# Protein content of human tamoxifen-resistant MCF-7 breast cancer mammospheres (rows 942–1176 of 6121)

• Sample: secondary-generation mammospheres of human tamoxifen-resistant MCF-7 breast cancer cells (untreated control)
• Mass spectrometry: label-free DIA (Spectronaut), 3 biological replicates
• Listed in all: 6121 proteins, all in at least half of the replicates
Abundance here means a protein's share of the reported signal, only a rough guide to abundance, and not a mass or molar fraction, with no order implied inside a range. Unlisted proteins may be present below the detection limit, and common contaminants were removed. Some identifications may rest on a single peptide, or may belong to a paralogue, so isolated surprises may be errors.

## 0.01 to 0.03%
ABCF2 (ATP-binding cassette sub-family F member 2) [Q9UG63]; ACOT7 (Cytosolic acyl coenzyme A thioester hydrolase) [O00154]; ACOX1 (Peroxisomal acyl-coenzyme A oxidase 1) [Q15067]; ACSS2 (Acetyl-coenzyme A synthetase, cytoplasmic) [Q9NR19]; ADIRF (Adipogenesis regulatory factor) [Q15847]; ADSS2 (Adenylosuccinate synthetase isozyme 2) [P30520]; AIG1 (Androgen-induced gene 1 protein) [Q9NVV5]; AKR1A1 (Aldo-keto reductase family 1 member A1) [P14550]; ALAD (Delta-aminolevulinic acid dehydratase) [P13716]; ALG2 (Alpha-1,3/1,6-mannosyltransferase ALG2) [Q9H553]; AP3S2 (AP-3 complex subunit sigma-2) [P59780]; ARFGAP2 (ADP-ribosylation factor GTPase-activating protein 2) [E9PN48]; ARHGAP1 (Rho GTPase-activating protein 1) [Q07960]; ARMCX3 (Armadillo repeat-containing X-linked protein 3) [Q9UH62]; ASPH (Aspartyl/asparaginyl beta-hydroxylase) [Q12797]; ATG3 (Ubiquitin-like-conjugating enzyme ATG3) [Q9NT62]; ATG7 (Ubiquitin-like modifier-activating enzyme ATG7) [O95352]; ATP13A1 (Endoplasmic reticulum transmembrane helix translocase) [Q9HD20]; ATP6V1C1 (V-type proton ATPase subunit C 1) [P21283]; BAHCC1 (BAH and coiled-coil domain-containing protein 1) [Q9P281]; BCAS2 (Pre-mRNA-splicing factor SPF27) [O75934].
BCCIP (BRCA2 and CDKN1A-interacting protein) [Q9P287]; BCL2L1 (Bcl-2-like protein 1) [Q07817]; BID (BH3-interacting domain death agonist) [P55957]; BLVRB (Flavin reductase (NADPH)) [P30043]; BNIP1 (Vesicle transport protein SEC20) [Q12981]; BOP1 (Ribosome biogenesis protein BOP1) [Q14137]; BPNT1 (3'(2'),5'-bisphosphate nucleotidase 1) [O95861]; BPNT2 (Golgi-resident adenosine 3',5'-bisphosphate 3'-phosphatase) [Q9NX62]; BUD23 (18S rRNA (guanine-N(7))-methyltransferase) [O43709]; CD58 (Lymphocyte function-associated antigen 3) [P19256]; CELF1 (CUGBP Elav-like family member 1) [Q92879]; CELSR2 (Cadherin EGF LAG seven-pass G-type receptor 2) [Q9HCU4]; CHERP (Calcium homeostasis endoplasmic reticulum protein) [Q8IWX8]; CHMP3 (Charged multivesicular body protein 3) [Q9Y3E7]; CHMP4B (Charged multivesicular body protein 4b) [Q9H444]; CHRAC1 (Chromatin accessibility complex protein 1) [Q9NRG0]; CISD1 (CDGSH iron-sulfur domain-containing protein 1) [Q9NZ45]; CLPTM1 (Putative lipid scramblase CLPTM1) [O96005]; CLPX (ATP-dependent clpX-like chaperone, mitochondrial) [O76031]; CMTR1 (Cap-specific mRNA (nucleoside-2'-O-)-methyltransferase 1) [Q8N1G2]; CNOT1 (CCR4-NOT transcription complex subunit 1) [A5YKK6].
CPSF1 (Cleavage and polyadenylation specificity factor subunit 1) [Q10570]; CTBP2 (C-terminal-binding protein 2) [P56545]; CTNNBL1 (Beta-catenin-like protein 1) [Q8WYA6]; CYB5R1 (NADH-cytochrome b5 reductase 1) [Q9UHQ9]; DDAH2 (Putative hydrolase DDAH2) [O95865]; DDX18 (ATP-dependent RNA helicase DDX18) [Q9NVP1]; DIP2B (Disco-interacting protein 2 homolog B) [Q9P265]; DYNC1I2 (Cytoplasmic dynein 1 intermediate chain 2) [Q13409]; EED (Polycomb protein EED) [O75530]; EIF3C (Eukaryotic translation initiation factor 3 subunit C) [Q99613]; ELOVL1 (Very long chain fatty acid elongase 1) [Q9BW60]; EMC2 (ER membrane protein complex subunit 2) [Q15006]; EMG1 (Ribosomal RNA small subunit methyltransferase NEP1) [Q92979]; ENTPD8 (Ectonucleoside triphosphate diphosphohydrolase 8) [Q5MY95]; EPHX1 (Epoxide hydrolase 1) [P07099]; ERG28 (Ergosterol biosynthetic protein 28 homolog) [Q9UKR5]; ESRP2 (Epithelial splicing regulatory protein 2) [Q9H6T0]; EWSR1 (RNA-binding protein EWS) [Q01844]; EXOSC10 (Exosome complex component 10) [Q01780]; EXOSC6 (Exosome complex component MTR3) [Q5RKV6]; FDX1 (Adrenodoxin, mitochondrial) [P10109].
FEN1 (Flap endonuclease 1) [P39748]; FKBP10 (Peptidyl-prolyl cis-trans isomerase FKBP10) [Q96AY3]; FLYWCH2 (FLYWCH family member 2) [Q96CP2]; FUBP1 (Far upstream element-binding protein 1) [C9JSZ1]; FUCA1 (Tissue alpha-L-fucosidase) [P04066]; FUNDC2 (FUN14 domain-containing protein 2) [Q9BWH2]; GDI1 (Rab GDP dissociation inhibitor alpha) [P31150]; GGH (Gamma-glutamyl hydrolase) [Q92820]; GIT1 (ARF GTPase-activating protein GIT1) [Q9Y2X7]; GLRX5 (Glutaredoxin-related protein 5, mitochondrial) [Q86SX6]; GNA13 (Guanine nucleotide-binding protein subunit alpha-13) [Q14344]; GOLPH3 (Golgi phosphoprotein 3) [Q9H4A6]; GSPT1 (Eukaryotic peptide chain release factor GTP-binding subunit ERF3A) [P15170]; GTPBP4 (GTP-binding protein 4) [Q9BZE4]; HACD3 (Very-long-chain (3R)-3-hydroxyacyl-CoA dehydratase 3) [Q9P035]; HCCS (Holocytochrome c-type synthase) [P53701]; HDAC1 (Histone deacetylase 1) [Q13547]; HEXIM1 (Protein HEXIM1) [O94992]; HIBADH (3-hydroxyisobutyrate dehydrogenase, mitochondrial) [P31937]; HSDL1 (Inactive hydroxysteroid dehydrogenase-like protein 1) [Q3SXM5]; IGSF3 (Immunoglobulin superfamily member 3) [O75054].
IRGQ (Immunity-related GTPase family Q protein) [Q8WZA9]; ITGB1 (Integrin beta-1) [P05556]; KPNA2 (Importin subunit alpha-1) [P52292]; LAMTOR2 (Ragulator complex protein LAMTOR2) [Q9Y2Q5]; LLGL2 (LLGL scribble cell polarity complex component 2) [Q6P1M3]; LNPEP (Leucyl-cystinyl aminopeptidase) [Q9UIQ6]; LRRFIP1 (Leucine-rich repeat flightless-interacting protein 1) [Q32MZ4]; LRRIQ1 (Leucine-rich repeat- and IQ domain-containing protein 1) [Q96JM4]; LSM12 (Protein LSM12) [Q3MHD2]; LSM6 (U6 snRNA-associated Sm-like protein LSm6) [P62312]; LSR (Lipolysis-stimulated lipoprotein receptor) [Q86X29]; LYPLAL1 (Lysophospholipase-like protein 1) [Q5VWZ2]; MAD2L1 (Mitotic spindle assembly checkpoint protein MAD2A) [Q13257]; MAGOH (Protein mago nashi homolog) [P61326]; MARCHF5 (E3 ubiquitin-protein ligase MARCHF5) [Q9NX47]; MARS1 (Methionine--tRNA ligase, cytoplasmic) [P56192]; MGP (Matrix Gla protein) [P08493]; MIPEP (Mitochondrial intermediate peptidase) [Q99797]; MKI67 (Proliferation marker protein Ki-67) [P46013]; MRFAP1 (MORF4 family-associated protein 1) [Q9Y605]; MRPL11 (Large ribosomal subunit protein uL11m) [Q9Y3B7].
MRPL18 (Large ribosomal subunit protein uL18m) [Q9H0U6]; MRPL20 (Large ribosomal subunit protein bL20m) [Q9BYC9]; MRPL21 (Large ribosomal subunit protein bL21m) [Q7Z2W9]; MRPL24 (Large ribosomal subunit protein uL24m) [Q96A35]; MRPL44 (Large ribosomal subunit protein mL44) [Q9H9J2]; MRPL46 (Large ribosomal subunit protein mL46) [Q9H2W6]; MRPL50 (Large ribosomal subunit protein mL50) [Q8N5N7]; MRPL58 (Large ribosomal subunit protein mL62) [Q14197]; MRPS15 (Small ribosomal subunit protein uS15m) [P82914]; MRPS26 (Small ribosomal subunit protein mS26) [Q9BYN8]; MRPS33 (Small ribosomal subunit protein mS33) [Q9Y291]; MRPS5 (Small ribosomal subunit protein uS5m) [P82675]; MRPS6 (Small ribosomal subunit protein bS6m) [P82932]; MRRF (Ribosome-recycling factor, mitochondrial) [Q96E11]; MT-ND2 (NADH-ubiquinone oxidoreductase chain 2) [P03891]; MT-ND3 (NADH-ubiquinone oxidoreductase chain 3) [P03897]; MTPN (Myotrophin) [P58546]; MTX1 (Metaxin-1) [Q13505]; MYBBP1A (Myb-binding protein 1A) [Q9BQG0]; MYH10 (Myosin-10) [P35580]; MYO1B (Unconventional myosin-Ib) [O43795].
NAGLU (Alpha-N-acetylglucosaminidase) [P54802]; NCAPG (Condensin complex subunit 3) [Q9BPX3]; NCLN (BOS complex subunit NCLN) [Q969V3]; NDUFB3 (NADH dehydrogenase [ubiquinone] 1 beta subcomplex subunit 3) [O43676]; NDUFS3 (NADH dehydrogenase [ubiquinone] iron-sulfur protein 3, mitochondrial) [O75489]; NDUFS4 (NADH dehydrogenase [ubiquinone] iron-sulfur protein 4, mitochondrial) [O43181]; NDUFS5 (NADH dehydrogenase [ubiquinone] iron-sulfur protein 5) [O43920]; NELFB (Negative elongation factor B) [A0A5H1ZRP4]; NHERF2 (Na(+)/H(+) exchange regulatory cofactor NHE-RF2) [Q15599]; NHLRC2 (NHL repeat-containing protein 2) [Q8NBF2]; NPEPL1 (Probable aminopeptidase NPEPL1) [Q8NDH3]; NPM3 (Nucleoplasmin-3) [O75607]; NR2C2AP (Nuclear receptor 2C2-associated protein) [Q86WQ0]; NUDT2 (Bis(5'-nucleosyl)-tetraphosphatase [asymmetrical]) [P50583]; NUDT21 (Cleavage and polyadenylation specificity factor subunit 5) [O43809]; NUDT5 (ADP-sugar pyrophosphatase) [Q9UKK9]; OGA (Protein O-GlcNAcase) [O60502]; P4HA1 (Prolyl 4-hydroxylase subunit alpha-1) [P13674]; PDK3 ([Pyruvate dehydrogenase (acetyl-transferring)] kinase isozyme 3, mitochondrial) [Q15120]; PDS5A (Sister chromatid cohesion protein PDS5 homolog A) [Q29RF7]; PDS5B (Sister chromatid cohesion protein PDS5 homolog B) [Q9NTI5].
PEMT (Phosphatidylethanolamine N-methyltransferase) [Q9UBM1]; PFAS (Phosphoribosylformylglycinamidine synthase) [O15067]; PFDN6 (Prefoldin subunit 6) [O15212]; PIN4 (Peptidyl-prolyl cis-trans isomerase NIMA-interacting 4) [Q9Y237]; PKP3 (Plakophilin-3) [Q9Y446]; PLD3 (5'-3' exonuclease PLD3) [Q8IV08]; PLPBP (Pyridoxal phosphate homeostasis protein) [O94903]; POLR2K (DNA-directed RNA polymerases I, II, and III subunit RPABC4) [P53803]; POTEI (POTE ankyrin domain family member I) [P0CG38]; PPIC (Peptidyl-prolyl cis-trans isomerase C) [P45877]; PPME1 (Protein phosphatase methylesterase 1) [Q9Y570]; PPP1R8 (Nuclear inhibitor of protein phosphatase 1) [Q12972]; PPP2R5D (Serine/threonine-protein phosphatase 2A 56 kDa regulatory subunit delta isoform) [Q14738]; PPP3CA (Protein phosphatase 3 catalytic subunit alpha) [Q08209]; PPP4R3A (Serine/threonine-protein phosphatase 4 regulatory subunit 3A) [Q6IN85]; PRDX4 (Peroxiredoxin-4) [Q13162]; PRKAR1A (cAMP-dependent protein kinase type I-alpha regulatory subunit) [P10644]; PRKCD (Protein kinase C delta type) [Q05655]; PRPF31 (U4/U6 small nuclear ribonucleoprotein Prp31) [Q8WWY3]; PRPF4 (U4/U6 small nuclear ribonucleoprotein Prp4) [O43172]; PSMB7 (Proteasome subunit beta type-7) [Q99436].
PSMD13 (26S proteasome non-ATPase regulatory subunit 13) [Q9UNM6]; QNG1 (Queuosine 5'-phosphate N-glycosylase/hydrolase) [Q5T6V5]; RAB27A (Ras-related protein Rab-27A) [P51159]; RBBP5 (Retinoblastoma-binding protein 5) [Q15291]; RBM8A (RNA-binding protein 8A) [Q9Y5S9]; RER1 (Protein RER1) [O15258]; RFC3 (Replication factor C subunit 3) [P40938]; RFC5 (Replication factor C subunit 5) [P40937]; RHOB (Rho-related GTP-binding protein RhoB) [P62745]; RO60 (RNA-binding protein RO60) [P10155]; ROMO1 (Reactive oxygen species modulator 1) [P60602]; RPA1 (Replication protein A 70 kDa DNA-binding subunit) [P27694]; RPL22L1 (Ribosomal protein eL22-like) [Q6P5R6]; RPS17 (Small ribosomal subunit protein eS17) [P08708]; RSU1 (Ras suppressor protein 1) [Q15404]; S100P (Protein S100-P) [P25815]; SAR1A (Small COPII coat GTPase SAR1A) [Q9NR31]; SCAMP4 (Secretory carrier-associated membrane protein 4) [Q969E2]; SCRN1 (Secernin-1) [Q12765]; SEC24C (Protein transport protein Sec24C) [P53992]; SEC61G (Protein transport protein Sec61 subunit gamma) [P60059].
SEC63 (Translocation protein SEC63 homolog) [Q9UGP8]; SELENOS (Selenoprotein S) [Q9BQE4]; SEPTIN9 (Septin-9) [Q9UHD8]; SF3B4 (Splicing factor 3B subunit 4) [Q15427]; SF3B6 (Splicing factor 3B subunit 6) [Q9Y3B4]; SHPK (Sedoheptulokinase) [Q9UHJ6]; SHTN1 (Shootin-1) [A0MZ66]; SLC27A4 (Long-chain fatty acid transport protein 4) [Q6P1M0]; SLC35F6 (Solute carrier family 35 member F6) [Q8N357]; SLC7A1 (High affinity cationic amino acid transporter 1) [P30825]; SLK (STE20-like serine/threonine-protein kinase) [Q9H2G2]; SMS (Spermine synthase) [P52788]; SNRPC (U1 small nuclear ribonucleoprotein C) [P09234]; SNX12 (Sorting nexin-12) [Q9UMY4]; SPCS1 (Signal peptidase complex subunit 1) [A0A5F9YFS9]; SRPK1 (SRSF protein kinase 1) [Q96SB4]; SRRT (Serrate RNA effector molecule homolog) [Q9BXP5]; SRSF11 (Serine/arginine-rich splicing factor 11) [Q05519]; SSRP1 (FACT complex subunit SSRP1) [Q08945]; STRBP (Spermatid perinuclear RNA-binding protein) [Q96SI9]; STUB1 (E3 ubiquitin-protein ligase CHIP) [Q9UNE7].
STX6 (Syntaxin-6) [O43752]; TBCC (Tubulin-specific chaperone C) [Q15814]; TCERG1 (Transcription elongation regulator 1) [O14776]; TFB1M (Dimethyladenosine transferase 1, mitochondrial) [Q8WVM0]; TM9SF3 (Transmembrane 9 superfamily member 3) [Q9HD45]; TMA7 (Translation machinery-associated protein 7) [Q9Y2S6]; TMED5 (Transmembrane emp24 domain-containing protein 5) [Q9Y3A6]; TMOD3 (Tropomodulin-3) [Q9NYL9]; TOMM22 (Mitochondrial import receptor subunit TOM22 homolog) [Q9NS69]; TOP2A (DNA topoisomerase 2-alpha) [P11388]; TWF1 (Twinfilin-1) [Q12792]; UAP1L1 (UDP-N-acetylhexosamine pyrophosphorylase-like protein 1) [Q3KQV9]; UBE2T (Ubiquitin-conjugating enzyme E2 T) [Q9NPD8]; UBE2V2 (Ubiquitin-conjugating enzyme E2 variant 2) [Q15819]; UBL3 (Ubiquitin-like protein 3) [O95164]; URM1 (Ubiquitin-related modifier 1) [Q9BTM9]; USP15 (Ubiquitin carboxyl-terminal hydrolase 15) [Q9Y4E8]; USP43 (Ubiquitin carboxyl-terminal hydrolase 43) [Q70EL4]; VASP (Vasodilator-stimulated phosphoprotein) [P50552]; VDAC3 (Non-selective voltage-gated ion channel VDAC3) [Q9Y277]; WARS1 (Tryptophan--tRNA ligase, cytoplasmic) [P23381].
WDR5 (WD repeat-containing protein 5) [P61964]; XPOT (Exportin-T) [O43592]; YKT6 (Synaptobrevin homolog YKT6) [O15498]; YWHAH (14-3-3 protein eta) [Q04917].